Targeted metabolite levels in second-trimester serum from pregnant women who did not develop placental abruption

Serum was drawn from pregnant women at about 15 to 22 weeks of gestation as part of routine prenatal screening. These are the control women, who went on to deliver without placental abruption, the premature separation of the placenta from the uterine wall. The samples were leftover screening serum that was kept at -20°C for about a month before long-term storage at -80°C. A commercial targeted kit quantified amino acids, biogenic amines, acylcarnitines, phosphatidylcholines, lysophosphatidylcholines and sphingomyelins.

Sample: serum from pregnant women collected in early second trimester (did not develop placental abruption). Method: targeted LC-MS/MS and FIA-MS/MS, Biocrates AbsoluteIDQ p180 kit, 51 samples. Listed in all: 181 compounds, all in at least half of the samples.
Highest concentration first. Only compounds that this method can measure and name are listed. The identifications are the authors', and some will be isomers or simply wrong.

| rank | name | seen in |
| --- | --- | --- |
| 1 | Glutamine | 51/51 |
| 2 | Glycine | 51/51 |
| 3 | Alanine | 51/51 |
| 4 | Lysine | 51/51 |
| 5 | PC 34:2 | 51/51 |
| 6 | Leucine | 51/51 |
| 7 | Serine | 51/51 |
| 8 | Valine | 51/51 |
| 9 | Arginine | 51/51 |
| 10 | Proline | 51/51 |
| 11 | Glutamic acid | 51/51 |
| 12 | PC 36:2 | 51/51 |
| 13 | Threonine | 51/51 |
| 14 | Phenylalanine | 51/51 |
| 15 | PC 34:1 | 51/51 |
| 16 | PC 36:3 | 51/51 |
| 17 | PC 36:4 | 51/51 |
| 18 | Histidine | 51/51 |
| 19 | Taurine | 51/51 |
| 20 | Isoleucine | 51/51 |
| 21 | SM 34:0;O2 | 51/51 |
| 22 | Ornithine | 51/51 |
| 23 | LPC 16:0 | 51/51 |
| 24 | Tyrosine | 51/51 |
| 25 | Aspartic acid | 51/51 |
| 26 | Tryptophan | 51/51 |
| 27 | LPC 18:0 | 51/51 |
| 28 | PC 38:4 | 51/51 |
| 29 | PC 38:6 | 51/51 |
| 30 | Asparagine | 51/51 |
| 31 | SM 42:1;O2 | 51/51 |
| 32 | PC 38:5 | 51/51 |
| 33 | PC 38:3 | 51/51 |
| 34 | PC 36:1 | 51/51 |
| 35 | Methionine | 51/51 |
| 36 | Creatinine | 51/51 |
| 37 | Carnitine | 51/51 |
| 38 | SM 42:0;O2 | 51/51 |
| 39 | Citrulline | 51/51 |
| 40 | LPC 18:1 | 51/51 |
| 41 | PC O-36:1 | 51/51 |
| 42 | SM 36:0;O2 | 51/51 |
| 43 | PC 34:3 | 51/51 |
| 44 | PC 40:6 | 51/51 |
| 45 | PC O-38:3 | 51/51 |
| 46 | PC O-36:2 | 51/51 |
| 47 | SM 34:1;O2 | 51/51 |
| 48 | PC O-40:5 | 51/51 |
| 49 | SM 40:1;O3 | 51/51 |
| 50 | PC O-38:5 | 51/51 |
| 51 | PC 32:0 | 51/51 |
| 52 | PC 36:5 | 51/51 |
| 53 | SM 36:1;O2 | 51/51 |
| 54 | PC O-36:4 | 51/51 |
| 55 | PC O-38:4 | 51/51 |
| 56 | PC O-38:2 | 51/51 |
| 57 | PC 32:1 | 51/51 |
| 58 | trans-4-Hydroxyproline | 51/51 |
| 59 | SM 40:2;O3 | 51/51 |
| 60 | PC O-34:2 | 51/51 |
| 61 | PC O-34:1 | 51/51 |
| 62 | PC O-40:3 | 51/51 |
| 63 | PC 40:5 | 51/51 |
| 64 | PC O-38:1 | 51/51 |
| 65 | PC O-40:4 | 51/51 |
| 66 | PC O-36:3 | 51/51 |
| 67 | LPC 18:2 | 51/51 |
| 68 | PC O-36:5 | 51/51 |
| 69 | PC O-34:3 | 51/51 |
| 70 | SM 32:1;O3 | 51/51 |
| 71 | PC O-42:5 | 51/51 |
| 72 | LPC 17:0 | 51/51 |
| 73 | PC 40:4 | 51/51 |
| 74 | PC O-38:6 | 51/51 |
| 75 | Methionine sulfoxide | 51/51 |
| 76 | PC O-40:6 | 51/51 |
| 77 | LPC 20:4 | 51/51 |
| 78 | PC 32:2 | 51/51 |
| 79 | PC O-40:2 | 51/51 |
| 80 | PC 30:0 | 51/51 |
| 81 | LPC 14:0 | 51/51 |
| 82 | SM 34:1;O3 | 51/51 |
| 83 | PC O-38:0 | 51/51 |
| 84 | PC 38:0 | 51/51 |
| 85 | PC 28:1 | 51/51 |
| 86 | PC 36:0 | 51/51 |
| 87 | PC O-32:1 | 51/51 |
| 88 | PC O-42:4 | 51/51 |
| 89 | CAR 2:0 | 51/51 |
| 90 | 2-Aminoadipic acid | 51/51 |
| 91 | PC 26:0 | 51/51 |
| 92 | PC 34:4 | 51/51 |
| 93 | PC 38:1 | 51/51 |
| 94 | PC O-40:1 | 51/51 |
| 95 | PC O-34:0 | 51/51 |
| 96 | LPC 20:3 | 51/51 |
| 97 | SM 40:3;O2 | 50/51 |
| 98 | PC 40:3 | 51/51 |
| 99 | Kynurenine | 51/51 |
| 100 | PC O-44:5 | 51/51 |
| 101 | PC O-42:3 | 51/51 |
| 102 | LPC 26:0 | 51/51 |
| 103 | SM 42:1;O3 | 51/51 |
| 104 | LPC 28:1 | 51/51 |
| 105 | PC 40:2 | 51/51 |
| 106 | LPC 28:0 | 51/51 |
| 107 | PC O-42:0 | 51/51 |
| 108 | SM 38:2;O2 | 51/51 |
| 109 | LPC 16:1 | 51/51 |
| 110 | PC O-44:6 | 51/51 |
| 111 | PC 36:6 | 51/51 |
| 112 | N-Acetylornithine | 51/51 |
| 113 | PC 32:3 | 51/51 |
| 114 | PC O-32:2 | 51/51 |
| 115 | PC 40:1 | 51/51 |
| 116 | PC 42:5 | 51/51 |
| 117 | PC 42:6 | 51/51 |
| 118 | PC 42:4 | 51/51 |
| 119 | PC O-36:0 | 50/51 |
| 120 | PC O-42:2 | 51/51 |
| 121 | PC O-42:1 | 51/51 |
| 122 | LPC 26:1 | 51/51 |
| 123 | PC 42:0 | 51/51 |
| 124 | LPC 24:0 | 51/51 |
| 125 | SDMA | 48/51 |
| 126 | ADMA | 51/51 |
| 127 | Histamine | 51/51 |
| 128 | Serotonin | 51/51 |
| 129 | PC O-44:4 | 51/51 |
| 130 | SM 44:1;O2 | 51/51 |
| 131 | PC O-30:0 | 51/51 |
| 132 | PC 42:2 | 51/51 |
| 133 | PC O-30:1 | 51/51 |
| 134 | PC 42:1 | 51/51 |
| 135 | PC 30:2 | 48/51 |
| 136 | DOPA | 50/51 |
| 137 | PC O-44:3 | 51/51 |
| 138 | PC 24:0 | 51/51 |
| 139 | PC O-30:2 | 51/51 |
| 140 | SM 44:0;O2 | 49/51 |
| 141 | 4-Hydroxyproline | 34/51 |
| 142 | CAR 3:0 | 51/51 |
| 143 | CAR 14:0 | 51/51 |
| 144 | CAR 4:0 | 51/51 |
| 145 | CAR 10:0 | 51/51 |
| 146 | CAR 5:0;OH or CAR 4:0;DC;Me | 51/51 |
| 147 | CAR 5:0 | 51/51 |
| 148 | CAR 18:1 | 51/51 |
| 149 | CAR 5:1 | 51/51 |
| 150 | CAR 8:0 | 51/51 |
| 151 | CAR 12:0 | 51/51 |
| 152 | Spermidine | 44/51 |
| 153 | CAR 10:1 | 51/51 |
| 154 | CAR 12:0;DC | 51/51 |
| 155 | CAR 12:1 | 51/51 |
| 156 | CAR 10:2 | 51/51 |
| 157 | CAR 14:1 | 51/51 |
| 158 | CAR 16:0 | 51/51 |
| 159 | CAR 18:2 | 51/51 |
| 160 | CAR 16:2;OH | 51/51 |
| 161 | CAR 3:0;O2 or CAR 4:0;O | 51/51 |
| 162 | CAR 9:0 | 51/51 |
| 163 | CAR 16:1 | 51/51 |
| 164 | CAR 5:0;DC;Me | 51/51 |
| 165 | Putrescine | 51/51 |
| 166 | CAR 18:1;OH | 51/51 |
| 167 | CAR 4:1 | 51/51 |
| 168 | CAR 18:0 | 51/51 |
| 169 | CAR 6:0 or CAR 4:1;DC | 51/51 |
| 170 | CAR 14:2;OH | 51/51 |
| 171 | CAR 3:0;OH | 51/51 |
| 172 | CAR 6:1 | 51/51 |
| 173 | CAR 5:1;DC | 51/51 |
| 174 | CAR 16:0;OH | 51/51 |
| 175 | CAR 16:2 | 51/51 |
| 176 | CAR 14:2 | 51/51 |
| 177 | CAR 3:1 | 51/51 |
| 178 | CAR 5:0;DC or CAR 6:0;OH | 51/51 |
| 179 | CAR 16:1;OH | 51/51 |
| 180 | CAR 7:0;DC | 51/51 |
| 181 | CAR 14:1;OH | 51/51 |

Free amino acids such as glutamine, glycine, alanine and lysine rank highest, together with the major plasma phosphatidylcholines PC 34:2, PC 36:2 and PC 34:1. This fits lipoprotein-rich blood serum. Glutamic acid and taurine are fairly high for circulating levels, which may reflect release from blood cells during clotting and handling. Acylcarnitines other than free carnitine and acetylcarnitine fall near the bottom.